# Caenorhabditis elegans F29A7.6, Protein F29A7.6

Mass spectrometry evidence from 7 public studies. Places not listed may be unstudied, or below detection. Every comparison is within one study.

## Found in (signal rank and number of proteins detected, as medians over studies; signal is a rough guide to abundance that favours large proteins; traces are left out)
* young adult: rank 3200 of 5400 (1 study)
* whole organism: rank 3200 of 5200 (2 studies, 2900 to 3600)
* whole body: rank 3400 of 5300 (4 studies, 1700 to 3600)